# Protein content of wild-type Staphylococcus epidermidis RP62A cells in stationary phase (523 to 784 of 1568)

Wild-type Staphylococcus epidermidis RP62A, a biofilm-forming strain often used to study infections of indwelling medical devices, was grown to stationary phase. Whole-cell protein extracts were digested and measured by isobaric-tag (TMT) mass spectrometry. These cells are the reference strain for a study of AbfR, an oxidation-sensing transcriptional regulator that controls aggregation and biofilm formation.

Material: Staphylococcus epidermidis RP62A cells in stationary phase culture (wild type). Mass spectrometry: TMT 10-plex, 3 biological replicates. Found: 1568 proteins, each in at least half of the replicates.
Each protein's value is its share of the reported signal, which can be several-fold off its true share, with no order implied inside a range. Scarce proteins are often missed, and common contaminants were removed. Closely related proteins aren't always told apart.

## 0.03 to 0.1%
- abcA – ABC transporter, ATP-binding/permease protein [Q5HR90]
- accD – Acetyl-coenzyme A carboxylase carboxyl transferase subunit beta [Q5HNK4]
- aldA-1 – Aldehyde dehydrogenase [Q5HN16]
- aroA – 3-phosphoshikimate 1-carboxyvinyltransferase [Q5HP79]
- aroD – 3-dehydroquinate dehydratase [Q5HQR7]
- asd – Aspartate-semialdehyde dehydrogenase [Q5HPE8]
- birA – Bifunctional ligase/repressor BirA [Q5HP87]
- camS – Staphylococcus epidermidis sex pheromone [Q5HN31]
- cdr – Coenzyme A disulfide reductase [Q5HQI9]
- coaE – Dephospho-CoA kinase [Q5HNL6]
- coaW – Type II pantothenate kinase [Q5HM92]
- cscA – Sucrose-6-phosphate hydrolase [Q5HMY0]
- cysH – Adenosine 5'-phosphosulfate reductase [Q5HKZ5]
- dacA – Diadenylate cyclase [Q5HM65]
- dapE – Probable succinyl-diaminopimelate desuccinylase [Q5HKI1]
- def – Peptide deformylase [Q5HQ78]
- dnaE – DNA polymerase III subunit alpha [Q5HNK2]
- dnaG – DNA primase [Q5HNY6]
- dnaX – DNA-directed DNA polymerase [Q5HRS9]
- engB – Probable GTP-binding protein EngB [Q5HNN0]
- fabD – Malonyl CoA-acyl carrier protein transacylase [Q5HPW1]
- fabZ – 3-hydroxyacyl-[acyl-carrier-protein] dehydratase FabZ [Q5HMC3]
- fbe – Rqc2 homolog RqcH [Q5HPY2]
- ftsK – DNA translocase FtsK [Q5HPR5]
- ftsY – Signal recognition particle receptor FtsY [Q5HPV6]
- gcvT – Aminomethyltransferase [Q5HP12]
- glmU – Bifunctional protein GlmU [Q5HRQ6]
- gltA – Citrate synthase [Q5HNL0]
- gntP – Gluconate transporter, permease protein [Q5HLD0]
- gpsB – Cell cycle protein GpsB [Q5HP97]
- gpxA-1 – Glutathione peroxidase [Q5HPN6]
- hisC – Histidinol-phosphate aminotransferase [Q5HR08]
- hprK – HPr kinase/phosphorylase [Q5HQW8]
- ispA – Farnesyl diphosphate synthase [Q5HP31]
- kapB – Kinase-associated protein B [Q5HQK9]
- lacE – PTS system lactose-specific EIICB component [Q5HM40]
- lpdA – Dihydrolipoyl dehydrogenase [Q5HP34]
- ltaS – Lipoteichoic acid synthase [Q5HR16]
- mdh – Malate dehydrogenase [Q5HR46]
- mfd – Transcription-repair-coupling factor [Q5HRQ2]
- mgt – Monofunctional glycosyltransferase [Q5HN60]
- mnmA – tRNA-specific 2-thiouridylase MnmA [Q5HNS9]
- mnmE – tRNA modification GTPase MnmE [Q5HS36]
- mntH – Divalent metal cation transporter MntH [Q5HQ64]
- msrA-2 – Peptide methionine sulfoxide reductase MsrA [Q5HPB3]
- mutL – DNA mismatch repair protein MutL [Q5HPP4]
- mutS – DNA mismatch repair protein MutS [Q5HPP5]
- mutS2 – Endonuclease MutS2 [Q5HQ30]
- nadE – NH(3)-dependent NAD(+) synthetase [Q5HN23]
- nnrD – ADP-dependent (S)-NAD(P)H-hydrate dehydratase [Q5HK05]
- norR – HTH-type transcriptional regulator MgrA [Q5HR51]
- nrdD – Anaerobic ribonucleoside-triphosphate reductase [Q5HL04]
- nupC – Nucleoside permease NupC [Q5HRN2]
- nusG – Transcription termination/antitermination protein NusG [Q5HRL6]
- panC – Pantothenate synthetase [Q5HL36]
- pbp3 – Penicillin-binding protein 3 [Q5HNZ7]
- pckA – Phosphoenolpyruvate carboxykinase (ATP) [Q5HNB7]
- pdxT – Pyridoxal 5'-phosphate synthase subunit PdxT [Q5HRN4]
- pepT – Peptidase T [Q5HQY6]
- purF – Amidophosphoribosyltransferase [Q5HQA0]
- purK – N5-carboxyaminoimidazole ribonucleotide synthase [Q5HQA5]
- purM – Phosphoribosylformylglycinamidine cyclo-ligase [Q5HQ99]
- qoxC – Probable quinol oxidase subunit 3 [Q5HQB1]
- rbsD – D-ribose pyranase [Q5HL86]
- rbsK – Ribokinase [Q5HL87]
- recN – DNA repair protein RecN [Q5HP33]
- ribBA – Riboflavin biosynthesis protein RibBA [Q5HNE3]
- ribD – Riboflavin biosynthesis protein RibD [Q5HNE1]
- ribF – Riboflavin biosynthesis protein [Q5HPR9]
- rplD – Large ribosomal subunit protein uL4 [Q5HM00]
- rplQ – Large ribosomal subunit protein bL17 [Q5HM26]
- rplY – Large ribosomal subunit protein bL25 [Q5HRQ4]
- rpoE – Probable DNA-directed RNA polymerase subunit delta [Q5HM94]
- rpsG – Small ribosomal subunit protein uS7 [Q5HRK6]
- rqcP – RQC P-site tRNA stabilizing factor [Q5HRP9]
- rsmG – Ribosomal RNA small subunit methyltransferase G [Q5HS34]
- sarZ – HTH-type transcriptional regulator SarZ [Q5HLK8]
- secD – Multifunctional fusion protein [Q5HNR4]
- secY – Protein translocase subunit SecY [Q5HM19]
- SERP0006 – Chromosome partioning protein, ParB family [Q5HS33]
- SERP0016 – ABC transporter, permease protein [Q5HS23]
- SERP0093 – Pentapeptide repeat-containing protein [Q5HRU9]
- SERP0094 – cysteine synthase [Q5HRU8]
- SERP0123 – PSP1 C-terminal domain-containing protein [Q5HRS0]
- SERP0146 – General stress protein 13 [Q5HRP7]
- SERP0172 – Putative TrmH family tRNA/rRNA methyltransferase [Q5HRM1]
- SERP0208 – Glycosyl transferase, group 1 family protein [Q5HRI5]
- SERP0251 – HD domain protein [Q5HRE2]
- SERP0266 – Iron compound ABC transporter, iron compound-binding protein, putative [Q5HRC7]
- SERP0270 – Uncharacterized protein [Q5HRC3]
- SERP0316 – DUF47 domain-containing protein [Q5HR77]
- SERP0322 – Probable transcriptional regulatory protein SERP0322 [Q5HR71]
- SERP0423 – HD domain protein, putative [Q5HQX3]
- SERP0433 – Nucleotide-binding protein SERP0433 [Q5HQW3]
- SERP0468 – Phage protein [Q5HQS9]
- SERP0528 – Probable cytosol aminopeptidase [Q5HQM0]
- SERP0595 – UvrABC system protein A [Q5HQF5]
- SERP0602 – Membrane protein, putative [Q5HQF1]
- SERP0604 – Putative phosphoesterase SERP0604 [Q5HQE9]
- SERP0641 – Fmt protein [Q5HQB4]
- SERP0666 – Uncharacterized protein [Q5HQ89]
- SERP0726 – DNA-directed DNA polymerase [Q5HQ31]
- SERP0757 – Cell-division initiation protein, putative [Q5HQ00]
- SERP0791 – Uncharacterized protein [Q5HPW6]
- SERP0911 – UPF0291 protein SERP0911 [Q5HPK0]
- SERP0914 – UPF0154 protein SERP0914 [Q5HPJ7]
- SERP0922 – Thioesterase family protein [Q5HPI9]
- SERP1001 – DegV family protein [Q5HPB2]
- SERP1015 – THUMP domain-containing protein [Q5HP98]
- SERP1047 – Pyridine nucleotide-disulfide oxidoreductase family protein [Q5HP66]
- SERP1063 – Oxidoreductase, aldo/keto reductase family [Q5HP50]
- SERP1077 – Pyruvate dehydrogenase E1 component subunit beta [Q5HP36]
- SERP1094 – Proline dipeptidase [Q5HP19]
- SERP1138 – PhoH-like protein [Q5HNX6]
- SERP1160 – bis(5'-nucleosyl)-tetraphosphatase (symmetrical) [Q5HNV4]
- SERP1169 – Acetyl-CoA carboxylase, biotin carboxylase, putative [Q5HNU5]
- SERP1188 – Uncharacterized protein [Q5HNS6]
- SERP1189 – Rrf2 family protein [Q5HNS5]
- SERP1265 – NADP-dependent malic enzyme, putative [Q5HNK3]
- SERP1285 – Glycerophosphoryl diester phosphodiesterase, putative [Q5HNI4]
- SERP1351 – NERD domain-containing protein [Q5HNB9]
- SERP1365 – Serine hydrolase family protein [Q5HNA7]
- SERP1386 – RNA pseudouridylate synthase [Q5HN86]
- SERP1399 – D-isomer specific 2-hydroxyacid dehydrogenase family protein [Q5HN73]
- SERP1407 – Metal-dependent hydrolase [Q5HN65]
- SERP1413 – Uncharacterized protein SERP1413 [Q5HN59]
- SERP1417 – Aminopeptidase family protein [Q5HN55]
- SERP1454 – Isochorismatase family protein [Q5HN18]
- SERP1658 – ABC transporter, ATP-binding protein [Q5HMH0]
- SERP1676 – S1 RNA binding domain protein [Q5HMF2]
- SERP1739 – ATP-grasp domain-containing protein [Q5HM90]
- SERP1742 – DoxX family membrane protein [Q5HM87]
- SERP1763 – YbbR-like domain-containing protein [Q5HM66]
- SERP1835 – Xanthine/uracil permease family protein [Q5HLZ5]
- SERP1865 – Inosine-uridine preferring nucleoside hydrolase family protein [Q5HLW7]
- SERP1883 – DUF4870 domain-containing protein [Q5HLU9]
- SERP1913 – Activator of Hsp90 ATPase homologue 1/2-like C-terminal domain-containing protein [Q5HLS0]
- SERP1925 – MOSC domain-containing protein [Q5HLQ8]
- SERP1964 – DUF2871 domain-containing protein [Q5HLM1]
- SERP1994 – ABC transporter, substrate-binding protein [Q5HLJ3]
- SERP2000 – Lipoprotein, putative [Q5HLI7]
- SERP2043 – Peptidase, M42 family [Q5HLE4]
- SERP2045 – Diacetyl reductase [(S)-acetoin forming] [Q5HLE2]
- SERP2052 – Helicase, putative [Q5HLD5]
- SERP2086 – Putative NAD(P)H nitroreductase SERP2086 [Q5HLA1]
- SERP2118 – Transcriptional regulator, LysR family [Q5HL69]
- SERP2121 – 3-hydroxy-3-methylglutaryl coenzyme A reductase [Q5HL66]
- SERP2124 – GIY-YIG domain-containing protein [Q5HL63]
- SERP2149 – Zinc-ribbon domain-containing protein [Q5HL38]
- SERP2169 – Putative pyruvate, phosphate dikinase regulatory protein 2 [Q5HL18]
- SERP2195 – Alpha keto acid dehydrogenase complex, E3 component, lipoamide dehydrogenase, putative [Q5HKZ2]
- SERP2198 – Zinc-ribbon domain-containing protein [Q5HKY9]
- SERP2260 – PTS system, fructose-specific IIABC components [Q5HKT2]
- SERP2262 – Phage infection protein [Q5HKT0]
- SERP2281 – Serine threonine rich antigen [Q5HKR2]
- SERP2401 – Serine protease [Q5HKE5]
- SERP2539 – Cyclic-di-AMP phosphodiesterase [Q5HK13]
- sirR – Manganese transport regulator [Q5HRA0]
- sitA – ABC transporter, ATP-binding protein [Q5HRA1]
- srrB – Sensor protein SrrB [Q5HP59]
- tgt – Queuine tRNA-ribosyltransferase [Q5HNR2]
- upp – Uracil phosphoribosyltransferase [Q5HMB1]
- ureG – Urease accessory protein UreG [Q5HLV8]
- xseA – Exodeoxyribonuclease 7 large subunit [Q5HP29]
- yycI – YycI protein [Q5HK21]

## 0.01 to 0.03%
- accB – Biotin carboxyl carrier protein of acetyl-CoA carboxylase [Q5HP25]
- copA – Copper-exporting P-type ATPase [Q5HL56]
- deoD – Purine nucleoside phosphorylase DeoD-type [Q5HM82]
- dinG – 3'-5' exonuclease DinG [Q5HP88]
- divIB – Cell division protein DivIB [Q5HQ08]
- dnaI – Primosomal protein DnaI [Q5HNM0]
- drp35 – Lactonase drp35 [Q5HKM9]
- dtd – D-aminoacyl-tRNA deacylase [Q5HNR9]
- fer – Ferredoxin [Q5HP62]
- galM – Aldose 1-epimerase [Q5HLQ7]
- garK – Glycerate kinase 2 [Q5HLH5]
- hemG – Coproporphyrinogen III oxidase [Q5HNA6]
- hrtA – Putative hemin import ATP-binding protein HrtA [Q5HLN4]
- hssR – Heme response regulator HssR [Q5HLN2]
- lacD – Tagatose 1,6-diphosphate aldolase [Q5HM38]
- lipM – Octanoyltransferase LipM [Q5HP16]
- luxS – S-ribosylhomocysteine lyase [Q5HM88]
- manA-2 – Mannose-6-phosphate isomerase [Q5HKT1]
- menD – 2-succinyl-5-enolpyruvyl-6-hydroxy-3-cyclohexene-1-carboxylate synthase [Q5HQC5]
- mgtE – Magnesium transporter MgtE [Q5HQG0]
- moaC – Cyclic pyranopterin monophosphate synthase [Q5HLX5]
- murE – UDP-N-acetylmuramoyl-L-alanyl-D-glutamate--L-lysine ligase [Q5HQE6]
- mvk – mevalonate kinase [Q5HRF5]
- ndk – Nucleoside diphosphate kinase [Q5HP76]
- pbp1 – Penicillin-binding protein 1 [Q5HQ11]
- pepA – Glutamyl-aminopeptidase [Q5HNG4]
- phoR – Sensor protein kinase WalK [Q5HNL3]
- purQ – Phosphoribosylformylglycinamidine synthase subunit PurQ [Q5HQA2]
- purR – Pur operon repressor [Q5HRQ9]
- pyrD – Dihydroorotate dehydrogenase (quinone) [Q5HL43]
- pyrF – Orotidine 5'-phosphate decarboxylase [Q5HPY7]
- radA – DNA repair protein RadA [Q5HRM7]
- rbfA – Ribosome-binding factor A [Q5HPS1]
- ribE – Riboflavin synthase [Q5HNE2]
- rluB – Pseudouridine synthase [Q5HP57]
- rnc – Ribonuclease 3 [Q5HPV8]
- rpe – Ribulose-phosphate 3-epimerase [Q5HPW9]
- rpmC – Large ribosomal subunit protein uL29 [Q5HM07]
- rpmI – Large ribosomal subunit protein bL35 [Q5HNM4]
- rpoZ – DNA-directed RNA polymerase subunit omega [Q5HPY0]
- rpsT – Small ribosomal subunit protein bS20 [Q5HNW1]
- saeR – Response regulator SaeR [Q5HR28]
- saeS – Histidine protein kinase SaeS [Q5HR29]
- sdrH – SdrH protein [Q5HMY8]
- sepA – Neutral metalloproteinase [Q5HKU0]
- sepF – Cell division protein SepF [Q5HQ03]
- SERP0014 – RND family efflux transporter, MFP component [Q5HS25]
- SERP0071 – Abi family protein [Q5HRX0]
- SERP0073 – Lipoprotein [Q5HRW9]
- SERP0101 – Glycosyl transferase, group 1 family protein [Q5HRU1]
- SERP0205 – Hydrolase, haloacid dehalogenase-like family [Q5HRI8]
- SERP0213 – Bacillithiol biosynthesis deacetylase BshB2 [Q5HRI0]
- SERP0252 – YwhD family protein [Q5HRE1]
- SERP0299 – Putative glycosyltransferase TagX [Q5HR94]
- SERP0361 – CBS domain protein [Q5HR32]
- SERP0390 – Putative lipid kinase SERP0390 [Q5HR05]
- SERP0408 – Bacillithiol system redox-active protein YtxJ [Q5HQY8]
- SERP0409 – Glycerate kinase family protein [Q5HQY7]
- SERP0447 – DUF2127 domain-containing protein [Q5HQU9]
- SERP0477 – Acetyltransferase, GNAT family [Q5HQS0]
- SERP0674 – Potassium uptake protein TrkA [Q5HQ81]
- SERP0691 – DUF4064 domain-containing protein [Q5HQ65]
- SERP0717 – DUF177 domain-containing protein [Q5HQ40]
- SERP0724 – Cell division protein ZapA [Q5HQ33]
- SERP0734 – dITP/XTP pyrophosphatase [Q5HQ23]
- SERP0741 – Uncharacterized N-acetyltransferase SERP0741 [Q5HQ16]
- SERP0774 – PhnB-like domain-containing protein [Q5HPY3]
- SERP0786 – Serine/threonine-protein kinase PrkC [Q5HPX1]
- SERP0844 – Transcriptional regulator, putative [Q5HPR4]
- SERP0845 – Peptidase M16 C-terminal domain-containing protein [Q5HPR3]
- SERP0869 – Hydrolase, alpha/beta hydrolase fold family [Q5HPN9]
- SERP0893 – NERD domain-containing protein [Q5HPL8]
- SERP1061 – Transcriptional regulator, Fur family [Q5HP52]
- SERP1072 – Peptidase T-like protein [Q5HP41]
- SERP1122 – ABC transporter, ATP-binding protein [Q5HNZ2]
- SERP1125 – GTP cyclohydrolase 1 type 2 homolog [Q5HNY9]
- SERP1126 – tRNA methyltransferase [Q5HNY8]
- SERP1139 – Iron transporter [Q5HNX5]
- SERP1156 – ComE operon protein 2 [Q5HNV8]
- SERP1190 – Replication-associated recombination protein A [Q5HNS4]
- SERP1191 – HesA/MoeB/ThiF family protein [Q5HNS3]
- SERP1214 – Uncharacterized protein [Q5HNQ1]
- SERP1289 – Hydrolase, haloacid dehalogenase-like family [Q5HNI0]
- SERP1451 – Nitric oxide synthase oxygenase [Q5HN21]
- SERP1494 – Fructokinase, putative [Q5HMY1]
- SERP1736 – Acetyltransferase, GNAT family [Q5HM93]
- SERP1785 – Zinc-type alcohol dehydrogenase-like protein SERP1785 [Q5HM44]
- SERP1941 – Esterase, putative [Q5HLP4]
- SERP2003 – Amino acid ABC transporter, ATP-binding protein [Q5HLI4]
- SERP2016 – Calcineurin-like phosphoesterase domain-containing protein [Q5HLH1]
- SERP2048 – Peptidase, M20/M25/M40 family [Q5HLD9]
- SERP2077 – Na+/H+ antiporter, putative [Q5HLB0]
- SERP2175 – Amidohydrolase family protein [Q5HL12]
- SERP2254 – Chromate transporter [Q5HKT8]
- SERP2265 – Organic hydroperoxide resistance protein-like 2 [Q5HKS7]
- SERP2269 – Flavin reductase like domain-containing protein [Q5HKS3]
- whiA – Probable cell division protein WhiA [Q5HQW1]